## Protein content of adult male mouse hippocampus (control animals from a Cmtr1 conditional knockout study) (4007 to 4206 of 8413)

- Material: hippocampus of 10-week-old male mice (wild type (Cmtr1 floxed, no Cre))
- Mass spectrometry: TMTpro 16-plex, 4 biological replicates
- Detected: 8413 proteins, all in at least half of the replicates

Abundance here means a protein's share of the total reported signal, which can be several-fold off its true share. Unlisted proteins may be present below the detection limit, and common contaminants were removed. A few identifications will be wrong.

| Rank | Symbol | Protein id | Protein name | Abundance (ppm) |
| --- | --- | --- | --- | --- |
| 4007 | Ddr1 | Q03146 | Epithelial discoidin domain-containing receptor 1 | 37 |
| 4008 | Prom1 | A0A0G2JDH9 | Prominin-1 | 37 |
| 4009 | Stau1 | A2A5R8 | Double-stranded RNA-binding protein Staufen homolog 1 | 37 |
| 4010 | Otulin | Q3UCV8 | Ubiquitin thioesterase otulin | 37 |
| 4011 | Nkiras1 | Q8CEC5 | NF-kappa-B inhibitor-interacting Ras-like protein 1 | 36 |
| 4012 | Atg4b | A0A0R4J065 | Cysteine protease | 36 |
| 4013 | Smap | Q9R0P4 | Small acidic protein | 36 |
| 4014 | Sntb2 | Q61235 | Beta-2-syntrophin | 36 |
| 4015 | Clcc1 | A2AEM2 | Chloride channel CLIC-like protein 1 | 36 |
| 4016 | Trim25 | Q5SU71 | E3 ubiquitin/ISG15 ligase TRIM25 | 36 |
| 4017 | Kcnh7 | Q9ER47 | Voltage-gated inwardly rectifying potassium channel KCNH7 | 36 |
| 4018 | Pcdh17 | E9PXF0 | Protocadherin 17 | 36 |
| 4019 | Fchsd2 | Q3USJ8 | F-BAR and double SH3 domains protein 2 | 36 |
| 4020 | Taok3 | Q8BYC6 | Serine/threonine-protein kinase TAO3 | 36 |
| 4021 | Fastkd2 | Q922E6 | FAST kinase domain-containing protein 2, mitochondrial | 36 |
| 4022 | Psme4 | Q5SSW2 | Proteasome activator complex subunit 4 | 36 |
| 4023 | Nubpl | Q9CWD8 | Iron-sulfur cluster transfer protein NUBPL | 36 |
| 4024 | Tmeff2 | Q9QYM9 | Tomoregulin-2 | 36 |
| 4025 | Zc3h18 | G3X8T2 | Zinc finger CCCH domain-containing protein 18 | 36 |
| 4026 | Gale | Q8R059 | UDP-glucose 4-epimerase | 36 |
| 4027 | Psmg2 | Q9EST4 | Proteasome assembly chaperone 2 | 36 |
| 4028 | Jmy | Q9QXM1 | Junction-mediating and -regulatory protein | 36 |
| 4029 | Cryzl2 | Q3UNZ8 | Quinone oxidoreductase-like protein 2 | 36 |
| 4030 | Map9 | Q3TRR0 | Microtubule-associated protein 9 | 36 |
| 4031 | C4b | P01029 | Complement C4-B | 36 |
| 4032 | Dennd4c | A6H8H2 | DENN domain-containing protein 4C | 36 |
| 4033 | Tmem9b | Q9JJR8 | Transmembrane protein 9B | 36 |
| 4034 | Macrod2 | Q3UYG8 | ADP-ribose glycohydrolase MACROD2 | 36 |
| 4035 | Ppwd1 | Q8CEC6 | Peptidylprolyl isomerase domain and WD repeat-containing protein 1 | 36 |
| 4036 | Sardh | Q99LB7 | Sarcosine dehydrogenase, mitochondrial | 36 |
| 4037 | Katnal1 | Q8K0T4 | Katanin p60 ATPase-containing subunit A-like 1 | 36 |
| 4038 | Pcdhgc3 | Q91XX1 | Protocadherin gamma C3 | 36 |
| 4039 | Memo1 | Q91VH6 | Protein MEMO1 | 36 |
| 4040 | Gns | Q8BFR4 | N-acetylglucosamine-6-sulfatase | 36 |
| 4041 | Iglon5 | Q8HW98 | IgLON family member 5 | 36 |
| 4042 | Kcnq5 | Q9JK45 | Potassium voltage-gated channel subfamily KQT member 5 | 36 |
| 4043 | Nme3 | Q9WV85 | Nucleoside diphosphate kinase 3 | 36 |
| 4044 | Edf1 | Q9JMG1 | Endothelial differentiation-related factor 1 | 36 |
| 4045 | Gigyf2 | G3UYG6 | GRB10-interacting GYF protein 2 | 36 |
| 4046 | Thoc1 | Q8R3N6 | THO complex subunit 1 | 36 |
| 4047 | Hnrnph3 | D3Z3N4 | Heterogeneous nuclear ribonucleoprotein H3 | 36 |
| 4048 | Ptar1 | A0A494B9V8 | Protein prenyltransferase alpha subunit repeat-containing 1 | 36 |
| 4049 | Prcc | Q9EQC8 | Papillary Renal Cell carcinoma (Translocation-associated) | 36 |
| 4050 | Cmbl | Q8R1G2 | Carboxymethylenebutenolidase homolog | 36 |
| 4051 | Chtop | E9PW20 | Chromatin target of PRMT1 protein | 36 |
| 4052 | Ndufb3 | Q9CQZ6 | NADH dehydrogenase [ubiquinone] 1 beta subcomplex subunit 3 | 36 |
| 4053 | Fbxo21 | Q8VDH1 | F-box only protein 21 | 36 |
| 4054 | Depdc5 | P61460 | GATOR1 complex protein DEPDC5 | 36 |
| 4055 | Bola2 | Q8BGS2 | BolA-like protein 2 | 36 |
| 4056 | Pdcd5 | P56812 | Programmed cell death protein 5 | 36 |
| 4057 | Vldlr | P98156 | Very low-density lipoprotein receptor | 36 |
| 4058 | Thnsl2 | Q80W22 | Threonine synthase-like 2 | 36 |
| 4059 | Tmem132e | Q6IEE6 | Transmembrane protein 132E | 36 |
| 4060 | Cfdp1 | O88271 | Craniofacial development protein 1 | 36 |
| 4061 | Pcdhac2 | Q91Y09 | Protocadherin alpha C2 | 36 |
| 4062 | Cic | Q924A2 | Protein capicua homolog | 36 |
| 4063 | Uqcc1 | Q9CWU6 | Ubiquinol-cytochrome c reductase complex assembly factor 1 | 36 |
| 4064 | Tnrc6b | Q8BKI2 | Trinucleotide repeat-containing gene 6B protein | 36 |
| 4065 | Ireb2 | Q811J3 | Iron-responsive element-binding protein 2 | 36 |
| 4066 | Trmt10c | Q3UFY8 | tRNA methyltransferase 10 homolog C | 36 |
| 4067 | Dis3 | Q9CSH3 | Exosome complex exonuclease RRP44 | 36 |
| 4068 | Cbarp | E9PW07 | Voltage-dependent calcium channel beta subunit-associated regulatory protein | 36 |
| 4069 | Tbc1d22a | Q8R5A6 | TBC1 domain family member 22A | 36 |
| 4070 | Cog1 | Q9Z160 | Conserved oligomeric Golgi complex subunit 1 | 35 |
| 4071 | Naca | P70670 | Nascent polypeptide-associated complex subunit alpha, muscle-specific form | 35 |
| 4072 | Polr2h | Q923G2 | DNA-directed RNA polymerases I, II, and III subunit RPABC3 | 35 |
| 4073 | Q80X32 | Q80X32 | UPF0461 protein C5orf24 homolog | 35 |
| 4074 | Comtd1 | Q8BIG7 | Catechol O-methyltransferase domain-containing protein 1 | 35 |
| 4075 | Igkc | P01837 | Immunoglobulin kappa constant | 35 |
| 4076 | Glb1 | P23780 | Beta-galactosidase | 35 |
| 4077 | Egln1 | Q91YE3 | Egl nine homolog 1 | 35 |
| 4078 | Tatdn1 | Q6P8M1 | Deoxyribonuclease TATDN1 | 35 |
| 4079 | Clcn4 | Q61418 | H(+)/Cl(-) exchange transporter 4 | 35 |
| 4080 | Rnf213 | A0A171EBL2 | E3 ubiquitin-protein ligase RNF213 | 35 |
| 4081 | Brd1 | G5E8P1 | Bromodomain-containing protein 1 | 35 |
| 4082 | Galk1 | Q9R0N0 | Galactokinase | 35 |
| 4083 | Slc25a31 | Q3V132 | ADP/ATP translocase 4 | 35 |
| 4084 | Ppp1r16b | Q8VHQ3 | Protein phosphatase 1 regulatory inhibitor subunit 16B | 35 |
| 4085 | Gpc5 | Q8CAL5 | Glypican-5 | 35 |
| 4086 | Fat4 | Q2PZL6 | Protocadherin Fat 4 | 35 |
| 4087 | Pex19 | Q8VCI5 | Peroxisomal biogenesis factor 19 | 35 |
| 4088 | Cav1 | P49817 | Caveolin-1 | 35 |
| 4089 | Wdr45b | Q9CR39 | WD repeat domain phosphoinositide-interacting protein 3 | 35 |
| 4090 | Cldn10 | Q9Z0S6 | Claudin-10 | 35 |
| 4091 | Eefsec | Q9JHW4 | Selenocysteine-specific elongation factor | 35 |
| 4092 | Lamtor2 | Q9JHS3 | Ragulator complex protein LAMTOR2 | 35 |
| 4093 | Larp4b | Q6A0A2 | La-related protein 4B | 35 |
| 4094 | Slc25a19 | Q9DAM5 | Mitochondrial thiamine pyrophosphate carrier | 35 |
| 4095 | Fbxo22 | Q78JE5 | F-box only protein 22 | 35 |
| 4096 | Gspt2 | Q149F3 | Eukaryotic peptide chain release factor GTP-binding subunit ERF3B | 35 |
| 4097 | Crppa | A0A1Y7VM96 | 2-C-methyl-D-erythritol 4-phosphate cytidylyltransferase-like protein | 35 |
| 4098 | Pik3ca | P42337 | Phosphatidylinositol 4,5-bisphosphate 3-kinase catalytic subunit alpha isoform | 35 |
| 4099 | Palld | Q9ET54 | Palladin | 35 |
| 4100 | Rap2c | Q8BU31 | Ras-related protein Rap-2c | 35 |
| 4101 | S100a6 | P14069 | Protein S100-A6 | 35 |
| 4102 | Txndc12 | Q9CQU0 | Thioredoxin domain-containing protein 12 | 35 |
| 4103 | Ppp4c | P97470 | Serine/threonine-protein phosphatase 4 catalytic subunit | 35 |
| 4104 | Tgoln1 | Q62313 | Trans-Golgi network integral membrane protein 1 | 35 |
| 4105 | Nars2 | Q8BGV0 | Asparaginyl-tRNA synthetase | 35 |
| 4106 | Smg8 | Q8VE18 | Nonsense-mediated mRNA decay factor SMG8 | 35 |
| 4107 | Mdn1 | J3QMC5 | Midasin | 35 |
| 4108 | Fars2 | Q99M01 | Phenylalanine--tRNA ligase, mitochondrial | 35 |
| 4109 | Serpinc1 | P32261 | Antithrombin-III | 35 |
| 4110 | Rusf1 | A0A0R4J0B5 | RUS family member 1 | 35 |
| 4111 | Rbfox3 | Q8BIF2 | RNA binding protein fox-1 homolog 3 | 35 |
| 4112 | Pcf11 | G3X9Z4 | Pre-mRNA cleavage complex 2 protein Pcf11 | 35 |
| 4113 | Mfap1b | C0HKD9 | Microfibrillar-associated protein 1B | 35 |
| 4114 | Ttc5 | Q99LG4 | Tetratricopeptide repeat protein 5 | 35 |
| 4115 | Selenot | P62342 | Thioredoxin reductase-like selenoprotein T | 35 |
| 4116 | Surf4 | Q64310 | Surfeit locus protein 4 | 35 |
| 4117 | Dcxr | Q91X52 | L-xylulose reductase | 35 |
| 4118 | Man1b1 | A2AJ15 | Endoplasmic reticulum mannosyl-oligosaccharide 1,2-alpha-mannosidase | 35 |
| 4119 | Zw10 | O54692 | Centromere/kinetochore protein zw10 homolog | 35 |
| 4120 | Mical1 | Q8VDP3 | [F-actin]-monooxygenase MICAL1 | 35 |
| 4121 | Ptprt | B1AQN2 | Protein-tyrosine-phosphatase | 35 |
| 4122 | Cpsf3 | Q9QXK7 | Cleavage and polyadenylation specificity factor subunit 3 | 35 |
| 4123 | Xpo6 | Q924Z6 | Exportin-6 | 35 |
| 4124 | Dnajc10 | Q9DC23 | DnaJ homolog subfamily C member 10 | 35 |
| 4125 | Ranbp3 | Q9CT10 | Ran-binding protein 3 | 35 |
| 4126 | Stat5b | P42232 | Signal transducer and activator of transcription 5B | 35 |
| 4127 | Ttc27 | Q8CD92 | Tetratricopeptide repeat protein 27 | 35 |
| 4128 | Prpf38a | Q4FK66 | Pre-mRNA-splicing factor 38A | 34 |
| 4129 | Pnpla6 | Q3TRM4 | Patatin-like phospholipase domain-containing protein 6 | 34 |
| 4130 | Hacl1 | Q9QXE0 | 2-hydroxyacyl-CoA lyase 1 | 34 |
| 4131 | Cdk18 | Q04899 | Cyclin-dependent kinase 18 | 34 |
| 4132 | Magee1 | Q6PCZ4 | Melanoma-associated antigen E1 | 34 |
| 4133 | Gopc | Q8BH60 | Golgi-associated PDZ and coiled-coil motif-containing protein | 34 |
| 4134 | Aass | Q99K67 | Alpha-aminoadipic semialdehyde synthase, mitochondrial | 34 |
| 4135 | Rgs7bp | Q8BQP9 | Regulator of G-protein signaling 7-binding protein | 34 |
| 4136 | Actbl2 | Q8BFZ3 | Beta-actin-like protein 2 | 34 |
| 4137 | Pnck | Q9QYK9 | Calcium/calmodulin-dependent protein kinase type 1B | 34 |
| 4138 | Q3UE31 | Q3UE31 | Uncharacterized protein KIAA0930 homolog | 34 |
| 4139 | Gid8 | Q9D7M1 | Glucose-induced degradation protein 8 homolog | 34 |
| 4140 | Timm22 | Q9CQ85 | Mitochondrial import inner membrane translocase subunit Tim22 | 34 |
| 4141 | Fgf1 | P61148 | Fibroblast growth factor 1 | 34 |
| 4142 | Sntb1 | Q99L88 | Beta-1-syntrophin | 34 |
| 4143 | Lama5 | Q61001 | Laminin subunit alpha-5 | 34 |
| 4144 | Abca1 | P41233 | Phospholipid-transporting ATPase ABCA1 | 34 |
| 4145 | Rcan1 | Q9JHG6 | Calcipressin-1 | 34 |
| 4146 | Inpp5b | Q8K337 | Type II inositol 1,4,5-trisphosphate 5-phosphatase | 34 |
| 4147 | Gne | Q3UW64 | Bifunctional UDP-N-acetylglucosamine 2-epimerase/N-acetylmannosamine kinase | 34 |
| 4148 | Map4k2 | Q61161 | Mitogen-activated protein kinase kinase kinase kinase 2 | 34 |
| 4149 | Il1rap | E9Q6I2 | Interleukin-1 receptor accessory protein | 34 |
| 4150 | Wdr54 | Q9R0D8 | WD repeat-containing protein 54 | 34 |
| 4151 | Hcn2 | O88703 | Potassium/sodium hyperpolarization-activated cyclic nucleotide-gated channel 2 | 34 |
| 4152 | Cnnm3 | Q32NY4 | Metal transporter CNNM3 | 34 |
| 4153 | Pfdn6 | Q03958 | Prefoldin subunit 6 | 34 |
| 4154 | Pfdn5 | Q9WU28 | Prefoldin subunit 5 | 34 |
| 4155 | Nup85 | Q8R480 | Nuclear pore complex protein Nup85 | 34 |
| 4156 | Slc16a7 | O70451 | Monocarboxylate transporter 2 | 34 |
| 4157 | Slc39a7 | Q31125 | Zinc transporter SLC39A7 | 34 |
| 4158 | Smg5 | Q6ZPY2 | Nonsense-mediated mRNA decay factor SMG5 | 34 |
| 4159 | Fn3k | Q9ER35 | Fructosamine-3-kinase | 34 |
| 4160 | Spag1 | Q80ZX8 | Sperm-associated antigen 1 | 34 |
| 4161 | Rab9a | Q9R0M6 | Ras-related protein Rab-9A | 34 |
| 4162 | Cd2bp2 | Q9CWK3 | CD2 antigen cytoplasmic tail-binding protein 2 | 34 |
| 4163 | Dock2 | Q8C3J5 | Dedicator of cytokinesis protein 2 | 34 |
| 4164 | Optn | Q8K3K8 | Optineurin | 34 |
| 4165 | Acad11 | A0A0R4J0I6 | Acyl-CoA dehydrogenase family member 11 | 34 |
| 4166 | Amacr | O09174 | Alpha-methylacyl-CoA racemase | 34 |
| 4167 | Prrc1 | Q3UPH1 | Protein PRRC1 | 34 |
| 4168 | Mta3 | Q3UII8 | Metastasis-associated protein MTA3 | 34 |
| 4169 | Dus3l | A0A0R4IZY9 | tRNA-dihydrouridine(47) synthase | 34 |
| 4170 | Foxk1 | P42128 | Forkhead box protein K1 | 34 |
| 4171 | Hikeshi | Q9DD02 | Protein Hikeshi | 34 |
| 4172 | Cbx5 | Q61686 | Chromobox protein homolog 5 | 34 |
| 4173 | Rbbp5 | A0A0R4J2B6 | Retinoblastoma-binding protein 5 | 34 |
| 4174 | Adck1 | Q9D0L4 | AarF domain-containing protein kinase 1 | 34 |
| 4175 | Htatip2 | Q9Z2G9 | Protein HTATIP2 | 34 |
| 4176 | Champ1 | Q8K327 | Chromosome alignment-maintaining phosphoprotein 1 | 34 |
| 4177 | Fhip2a | Q8CDM8 | FHF complex subunit HOOK interacting protein 2A | 34 |
| 4178 | Ddc | O88533 | Aromatic-L-amino-acid decarboxylase | 34 |
| 4179 | Prkci | Q62074 | Protein kinase C iota type | 33 |
| 4180 | Thra | P63058 | Thyroid hormone receptor alpha | 33 |
| 4181 | Gabrd | P22933 | Gamma-aminobutyric acid receptor subunit delta | 33 |
| 4182 | Spryd4 | Q91WK1 | SPRY domain-containing protein 4 | 33 |
| 4183 | Tmcc3 | Q8R310 | Transmembrane and coiled-coil domain protein 3 | 33 |
| 4184 | Psme2 | P97372 | Proteasome activator complex subunit 2 | 33 |
| 4185 | Tprkb | Q8QZZ7 | EKC/KEOPS complex subunit Tprkb | 33 |
| 4186 | Nipbl | Q6KCD5 | Nipped-B-like protein | 33 |
| 4187 | Tbl2 | Q9R099 | Transducin beta-like protein 2 | 33 |
| 4188 | Prkab2 | Q6PAM0 | 5'-AMP-activated protein kinase subunit beta-2 | 33 |
| 4189 | Miga1 | Q4QQM5 | Mitoguardin 1 | 33 |
| 4190 | Lpcat1 | Q3TFD2 | Lysophosphatidylcholine acyltransferase 1 | 33 |
| 4191 | Snx9 | Q91VH2 | Sorting nexin-9 | 33 |
| 4192 | Mad1l1 | Q9WTX8 | Mitotic spindle assembly checkpoint protein MAD1 | 33 |
| 4193 | Micall1 | Q8BGT6 | MICAL-like protein 1 | 33 |
| 4194 | Scaf1 | Q5U4C3 | Splicing factor, arginine/serine-rich 19 | 33 |
| 4195 | Dad1 | P61804 | Dolichyl-diphosphooligosaccharide--protein glycosyltransferase subunit DAD1 | 33 |
| 4196 | Fbll1 | Q80WS3 | RNA 2'-O-methyltransferase FBLL1 | 33 |
| 4197 | Tesc | Q9JKL5 | Calcineurin B homologous protein 3 | 33 |
| 4198 | Taf6 | Q62311 | Transcription initiation factor TFIID subunit 6 | 33 |
| 4199 | Prp4k | Q61136 | Serine/threonine-protein kinase PRP4 homolog | 33 |
| 4200 | Mrpl11 | Q9CQF0 | Large ribosomal subunit protein uL11m | 33 |
| 4201 | Nudt9 | Q8BVU5 | ADP-ribose pyrophosphatase, mitochondrial | 33 |
| 4202 | Enc1 | O35709 | Ectoderm-neural cortex protein 1 | 33 |
| 4203 | Ccdc91 | Q9D8L5 | Coiled-coil domain-containing protein 91 | 33 |
| 4204 | Cbln1 | Q9R171 | Cerebellin-1 | 33 |
| 4205 | Rplp1 | P47955 | Large ribosomal subunit protein P1 | 33 |
| 4206 | Abcb8 | Q9CXJ4 | Mitochondrial potassium channel ATP-binding subunit | 33 |